## Protein abundance in human HPAC pancreatic cancer cells [1-285 of 1997]

HPAC is a human pancreatic adenocarcinoma cell line with a well-differentiated epithelial character. Cultured cells were lysed in urea, digested with trypsin and analysed by label-free mass spectrometry to estimate the amount of each protein in the whole-cell lysate.

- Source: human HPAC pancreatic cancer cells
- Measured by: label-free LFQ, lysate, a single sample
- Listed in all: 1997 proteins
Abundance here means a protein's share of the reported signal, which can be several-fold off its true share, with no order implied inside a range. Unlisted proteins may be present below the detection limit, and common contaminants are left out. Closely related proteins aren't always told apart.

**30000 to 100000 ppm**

| gene name | protein |
| --- | --- |
| ACTG1 | Actin, cytoplasmic 2 |
| KRT18 | Keratin, type I cytoskeletal 18 |
| KRT8 | Keratin, type II cytoskeletal 8 |
| PKM/PKLR | Pyruvate kinase PKM |

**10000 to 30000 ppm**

| gene | name |
| --- | --- |
| ACTN4/ACTN3 | Alpha-actinin-4 |
| ANXA2/ANXA2P2 | Annexin A2 |
| EEF1A1/EEF1A1P5 | Elongation factor 1-alpha 1 |
| ENO1 | Alpha-enolase |
| FLNB | Filamin-B |
| GAPDH | Glyceraldehyde-3-phosphate dehydrogenase |
| H2BC21/H2BC11/H2BC3/… | Histone H2B type 2-E |
| KRT7 | Keratin, type II cytoskeletal 7 |
| MYH9/ACIN1/MYH7/… | Myosin-9 |
| PLEC | Plectin |

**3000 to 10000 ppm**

| gene | name |
| --- | --- |
| AHNAK/NRIP1 | Neuroblast differentiation-associated protein AHNAK |
| AKR1B1 | Aldo-keto reductase family 1 member B1 |
| ALDOA | Fructose-bisphosphate aldolase A |
| ANXA1 | Annexin A1 |
| CFL1 | Cofilin-1 |
| EEF2 | Elongation factor 2 |
| EZR | Ezrin |
| FLNA | Filamin-A |
| H2AC7 | Histone H2A type 1-D |
| H2AX | Histone H2AX |
| HNRNPA2B1 | Heterogeneous nuclear ribonucleoproteins A2/B1 |
| HNRNPK | Heterogeneous nuclear ribonucleoprotein K |
| HSP90AA1/HSP90AA5P/HSP90AA2P/… | Heat shock protein HSP 90-alpha |
| HSP90AB1/HSP90AB3P | Heat shock protein HSP 90-beta |
| HSPA1A/HSPA1B | Heat shock 70 kDa protein 1A |
| HSPA5 | Endoplasmic reticulum chaperone BiP |
| HSPA8 | Heat shock cognate 71 kDa protein |
| HSPD1 | 60 kDa heat shock protein, mitochondrial |
| LDHA/LDHAL6A | L-lactate dehydrogenase A chain |
| LMNA/SPATA1 | Prelamin-A/C |
| MYL6 | Myosin light polypeptide 6 |
| NCL | Nucleolin |
| NPM1 | Nucleophosmin |
| PFN1 | Profilin-1 |
| PGK1 | Phosphoglycerate kinase 1 |
| PPIA/PPIAL4F/PPIAL4C/… | Peptidyl-prolyl cis-trans isomerase A |
| PRDX1 | Peroxiredoxin-1 |
| S100A11 | Protein S100-A11 |
| S100A4 | Protein S100-A4 |
| S100A6 | Protein S100-A6 |
| TAGLN2 | Transgelin-2 |
| TKT | Transketolase |
| TMSB4X | Thymosin beta-4 |
| TPI1 | Triosephosphate isomerase |
| TUBA1B/TUBA4B | Tubulin alpha-1B chain |
| TUBB4B | Tubulin beta-4B chain |
| TXN | Thioredoxin |
| VIM/PRPH/DES/… | Vimentin |
| YWHAE | 14-3-3 protein epsilon |
| YWHAZ | 14-3-3 protein zeta/delta |

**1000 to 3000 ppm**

| gene name | protein name |
| --- | --- |
| ACTA2/ACTG2 | Actin, aortic smooth muscle |
| ACTB/ACTBL2/POTEKP | Actin, cytoplasmic 1 |
| AKR1C1/AKR1C4 | Aldo-keto reductase family 1 member C1 |
| ALDH1A3 | Retinaldehyde dehydrogenase 3 |
| ALPP/ALPI | Alkaline phosphatase, placental type |
| ANXA11/ANXA13 | Annexin A11 |
| ANXA3 | Annexin A3 |
| ANXA5 | Annexin A5 |
| ATIC | Bifunctional purine biosynthesis protein ATIC |
| ATP5F1A | ATP synthase F(1) complex subunit alpha, mitochondrial |
| ATP5F1B | ATP synthase F(1) complex subunit beta, mitochondrial |
| CALM3/CALM2/CALM1/… | Calmodulin-3 |
| CALR | Calreticulin |
| CAP1 | Adenylyl cyclase-associated protein 1 |
| CCT2 | T-complex protein 1 subunit beta |
| CCT6A | T-complex protein 1 subunit zeta |
| CCT8 | T-complex protein 1 subunit theta |
| CLIC1 | Chloride intracellular channel protein 1 |
| CLTC | Clathrin heavy chain 1 |
| COTL1 | Coactosin-like protein |
| CSE1L | Exportin-2 |
| CTSD | Cathepsin D |
| CTTN | Src substrate cortactin |
| DYNC1H1 | Cytoplasmic dynein 1 heavy chain 1 |
| EEF1D | Elongation factor 1-delta |
| EEF1G | Elongation factor 1-gamma |
| EIF4A1 | Eukaryotic initiation factor 4A-I |
| EIF5A/EIF5AL1/EIF5A2 | Eukaryotic translation initiation factor 5A-1 |
| FASN | Fatty acid synthase |
| G6PD | Glucose-6-phosphate 1-dehydrogenase |
| GLUD1/GLUD2 | Glutamate dehydrogenase 1, mitochondrial |
| GPI/SIX5 | Glucose-6-phosphate isomerase |
| GSTP1 | Glutathione S-transferase P |
| H2BC4/H2BC12/H2BC14/… | Histone H2B type 1-C/E/F/G/I |
| H3-3A | Histone H3.3 |
| H4C1 | Histone H4 |
| HNRNPA1 | Heterogeneous nuclear ribonucleoprotein A1 |
| HNRNPC | Heterogeneous nuclear ribonucleoproteins C1/C2 |
| HNRNPD | Heterogeneous nuclear ribonucleoprotein D0 |
| HNRNPH1 | Heterogeneous nuclear ribonucleoprotein H |
| HNRNPM | Heterogeneous nuclear ribonucleoprotein M |
| HNRNPU | Heterogeneous nuclear ribonucleoprotein U |
| HSP90B1 | Endoplasmin |
| HSPA9 | Stress-70 protein, mitochondrial |
| HSPE1 | 10 kDa heat shock protein, mitochondrial |
| IDH1 | Isocitrate dehydrogenase [NADP] cytoplasmic |
| IQGAP1 | Ras GTPase-activating-like protein IQGAP1 |
| LGALS1 | Galectin-1 |
| LMNB1 | Lamin-B1 |
| LMO7 | LIM domain only protein 7 |
| MDH2 | Malate dehydrogenase, mitochondrial |
| MIF | Macrophage migration inhibitory factor |
| MSN | Moesin |
| MYH14 | Myosin-14 |
| MYL12A/MYL12B | Myosin regulatory light chain 12A |
| MYOF | Myoferlin |
| NME2/NME2P1 | Nucleoside diphosphate kinase B |
| P4HB | Protein disulfide-isomerase |
| PABPC1/PABPC3/PABPC1L/… | Polyadenylate-binding protein 1 |
| PARK7 | Parkinson disease protein 7 |
| PDIA3 | Protein disulfide-isomerase A3 |
| PDIA4 | Protein disulfide-isomerase A4 |
| PGD | 6-phosphogluconate dehydrogenase, decarboxylating |
| PHB1 | Prohibitin 1 |
| PHGDH | D-3-phosphoglycerate dehydrogenase |
| PLAT | Tissue-type plasminogen activator |
| PPA1 | Inorganic pyrophosphatase |
| PRDX6 | Peroxiredoxin-6 |
| PREP | Prolyl endopeptidase |
| PRKDC | DNA-dependent protein kinase catalytic subunit |
| PSAP | Prosaposin |
| PSAT1 | Phosphoserine aminotransferase |
| PTBP1 | Polypyrimidine tract-binding protein 1 |
| PTMA | Prothymosin alpha |
| RACK1 | Small ribosomal subunit protein RACK1 |
| RAN | GTP-binding nuclear protein Ran |
| RPL3/RPL3L | Large ribosomal subunit protein uL3 |
| RPL4 | Large ribosomal subunit protein uL4 |
| RPLP2/RPLP1 | Large ribosomal subunit protein P2 |
| RPS3 | Small ribosomal subunit protein uS3 |
| RPS3A | Small ribosomal subunit protein eS1 |
| RPS8 | Small ribosomal subunit protein eS8 |
| RPSA | Small ribosomal subunit protein uS2 |
| S100P | Protein S100-P |
| SFN | 14-3-3 protein sigma |
| SFPQ | Splicing factor, proline- and glutamine-rich |
| SPTAN1 | Spectrin alpha chain, non-erythrocytic 1 |
| SPTBN1 | Spectrin beta chain, non-erythrocytic 1 |
| STIP1 | Stress-induced-phosphoprotein 1 |
| TARS1/TARS3 | Threonine--tRNA ligase 1, cytoplasmic |
| TGM2/TGM5/TGM4 | Protein-glutamine gamma-glutamyltransferase 2 |
| TMSB10/TMSB4Y | Thymosin beta-10 |
| TPM3 | Tropomyosin alpha-3 chain |
| TUBB/TUBB8B | Tubulin beta chain |
| VCL | Vinculin |
| VCP | Transitional endoplasmic reticulum ATPase |
| VDAC1 | Non-selective voltage-gated ion channel VDAC1 |
| WDR1 | WD repeat-containing protein 1 |
| XRCC5 | X-ray repair cross-complementing protein 5 |

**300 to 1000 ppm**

| gene name | description |
| --- | --- |
| AARS1 | Alanine--tRNA ligase, cytoplasmic |
| ACTR3/ACTR3B/ACTR3C | Actin-related protein 3 |
| AGR2 | Anterior gradient protein 2 homolog |
| AHCY | Adenosylhomocysteinase |
| ARF4 | ADP-ribosylation factor 4 |
| ARHGDIA | Rho GDP-dissociation inhibitor 1 |
| ASS1 | Argininosuccinate synthase |
| ATP1A1/ATP1A3/ATP1A4/… | Sodium/potassium-transporting ATPase subunit alpha-1 |
| CAPN1 | Calpain-1 catalytic subunit |
| CAPN2/CAPN9 | Calpain-2 catalytic subunit |
| CAPNS1/CAPNS2 | Calpain small subunit 1 |
| CAPZA1 | F-actin-capping protein subunit alpha-1 |
| CAPZB | F-actin-capping protein subunit beta |
| CCT3 | T-complex protein 1 subunit gamma |
| CCT4 | T-complex protein 1 subunit delta |
| CCT5 | T-complex protein 1 subunit epsilon |
| CCT7 | T-complex protein 1 subunit eta |
| CEACAM5/CEACAM3 | Cell adhesion molecule CEACAM5 |
| CTNNA1/CTNNA2/CTNNA3 | Catenin alpha-1 |
| CTNND1 | Catenin delta-1 |
| DDX39B | Spliceosome RNA helicase DDX39B |
| DDX5 | Probable ATP-dependent RNA helicase DDX5 |
| DHX9 | ATP-dependent RNA helicase A |
| ECH1 | Delta(3,5)-Delta(2,4)-dienoyl-CoA isomerase, mitochondrial |
| EEF1B2 | Elongation factor 1-beta |
| EFTUD2 | 116 kDa U5 small nuclear ribonucleoprotein component |
| EPRS1 | Bifunctional glutamate/proline--tRNA ligase |
| FKBP4 | Peptidyl-prolyl cis-trans isomerase FKBP4 |
| FSCN1 | Fascin |
| GANAB | Neutral alpha-glucosidase AB |
| GARS1 | Glycine--tRNA ligase |
| GDI2 | Rab GDP dissociation inhibitor beta |
| GOT2 | Aspartate aminotransferase, mitochondrial |
| HADHA | Trifunctional enzyme subunit alpha, mitochondrial |
| HDGF | Hepatoma-derived growth factor |
| HMGB1/HMGB1P1 | High mobility group protein B1 |
| HNRNPA0 | Heterogeneous nuclear ribonucleoprotein A0 |
| HNRNPA3 | Heterogeneous nuclear ribonucleoprotein A3 |
| HNRNPF | Heterogeneous nuclear ribonucleoprotein F |
| HNRNPL | Heterogeneous nuclear ribonucleoprotein L |
| HSPA4 | Heat shock 70 kDa protein 4 |
| HSPB1 | Heat shock protein beta-1 |
| IARS1 | Isoleucine--tRNA ligase, cytoplasmic |
| IMPDH2 | Inosine-5'-monophosphate dehydrogenase 2 |
| IPO5/RANBP6 | Importin-5 |
| KPNB1 | Importin subunit beta-1 |
| LASP1 | LIM and SH3 domain protein 1 |
| LRPPRC | Leucine-rich PPR motif-containing protein, mitochondrial |
| MATR3 | Matrin-3 |
| MDH1 | Malate dehydrogenase, cytoplasmic |
| MTHFD1 | C-1-tetrahydrofolate synthase, cytoplasmic |
| NAMPT | Nicotinamide phosphoribosyltransferase |
| NONO | Non-POU domain-containing octamer-binding protein |
| NPEPPS/NPEPPSL1 | Puromycin-sensitive aminopeptidase |
| NSUN2 | RNA cytosine C(5)-methyltransferase NSUN2 |
| NUMA1 | Nuclear mitotic apparatus protein 1 |
| PA2G4 | Proliferation-associated protein 2G4 |
| PAICS | Bifunctional phosphoribosylaminoimidazole carboxylase/phosphoribosylaminoimidazole succinocarboxamide synthetase |
| PCBP1 | Poly(rC)-binding protein 1 |
| PCBP2 | Poly(rC)-binding protein 2 |
| PCNA | Proliferating cell nuclear antigen |
| PDCD6IP | Programmed cell death 6-interacting protein |
| PDIA6 | Protein disulfide-isomerase A6 |
| PDLIM5 | PDZ and LIM domain protein 5 |
| PEBP1 | Phosphatidylethanolamine-binding protein 1 |
| PGAM1/PGAM2/PGAM4 | Phosphoglycerate mutase 1 |
| PHB2 | Prohibitin-2 |
| PPIB | Peptidyl-prolyl cis-trans isomerase B |
| PPL/ABT1/CEP78 | Periplakin |
| PPP1CA | Serine/threonine-protein phosphatase PP1-alpha catalytic subunit |
| PPP2R1A | Serine/threonine-protein phosphatase 2A 65 kDa regulatory subunit A alpha isoform |
| PPP6R2 | Serine/threonine-protein phosphatase 6 regulatory subunit 2 |
| PRDX2 | Peroxiredoxin-2 |
| PRDX3 | Thioredoxin-dependent peroxide reductase, mitochondrial |
| PRDX5 | Peroxiredoxin-5, mitochondrial |
| PSMA1 | Proteasome subunit alpha type-1 |
| PSME1 | Proteasome activator complex subunit 1 |
| PSME2 | Proteasome activator complex subunit 2 |
| PTGES3 | Prostaglandin E synthase 3 |
| PYGB | Glycogen phosphorylase, brain form |
| RBMX/RBMXL2/RCOR2/… | RNA-binding motif protein, X chromosome |
| RHOA | Transforming protein RhoA |
| RPL10/RPL10L | Large ribosomal subunit protein uL16 |
| RPL11 | Large ribosomal subunit protein uL5 |
| RPL12 | Large ribosomal subunit protein uL11 |
| RPL15 | Large ribosomal subunit protein eL15 |
| RPL5 | Large ribosomal subunit protein uL18 |
| RPL6 | Large ribosomal subunit protein eL6 |
| RPL7 | Large ribosomal subunit protein uL30 |
| RPL7A | Large ribosomal subunit protein eL8 |
| RPLP0/RPLP0P6 | Large ribosomal subunit protein uL10 |
| RPLP1 | Large ribosomal subunit protein P1 |
| RPS11 | Small ribosomal subunit protein uS17 |
| RPS12 | Small ribosomal subunit protein eS12 |
| RPS18 | Small ribosomal subunit protein uS13 |
| RPS19 | Small ribosomal subunit protein eS19 |
| RPS2 | Small ribosomal subunit protein uS5 |
| RPS27A/UBA52/UBB/… | Ubiquitin-ribosomal protein eS31 fusion protein |
| RPS4X | Small ribosomal subunit protein eS4, X isoform |
| RPS5 | Small ribosomal subunit protein uS7 |
| RPS7 | Small ribosomal subunit protein eS7 |
| RPS9 | Small ribosomal subunit protein uS4 |
| S100A10 | Protein S100-A10 |
| SEPTIN9 | Septin-9 |
| SERPINB5 | Serpin B5 |
| SET | Protein SET |
| SHMT2 | Serine hydroxymethyltransferase, mitochondrial |
| SLC25A3 | Solute carrier family 25 member 3 |
| SLC25A6 | ADP/ATP translocase 3 |
| SLC3A2 | Amino acid transporter heavy chain SLC3A2 |
| SND1 | Staphylococcal nuclease domain-containing protein 1 |
| SRSF1 | Serine/arginine-rich splicing factor 1 |
| ST13/ST13P5/ST13P4 | Hsc70-interacting protein |
| STMN1/STMN4/SREBF1 | Stathmin |
| SYNCRIP | Heterogeneous nuclear ribonucleoprotein Q |
| TALDO1 | Transaldolase |
| TCP1 | T-complex protein 1 subunit alpha |
| TJP1 | Tight junction protein 1 |
| TJP2 | Tight junction protein 2 |
| TLN1 | Talin-1 |
| TPM4 | Tropomyosin alpha-4 chain |
| TRMT112 | Multifunctional methyltransferase subunit TRM112-like protein |
| TUFM | Elongation factor Tu, mitochondrial |
| UBA1 | Ubiquitin-like modifier-activating enzyme 1 |
| VDAC2 | Non-selective voltage-gated ion channel VDAC2 |
| WARS1 | Tryptophan--tRNA ligase, cytoplasmic |
| XRCC6 | X-ray repair cross-complementing protein 6 |
| YARS1 | Tyrosine--tRNA ligase, cytoplasmic |
| YWHAB | 14-3-3 protein beta/alpha |
| YWHAG | 14-3-3 protein gamma |
| YWHAH | 14-3-3 protein eta |
| YWHAQ | 14-3-3 protein theta |

Keratin 8 is the most abundant protein, with keratins 18 and 7 also near the top, a strongly epithelial pattern. Aldose reductase (AKR1B1) ranks high, and the ductal and mucinous markers AGR2 and PSCA are detected at lower levels.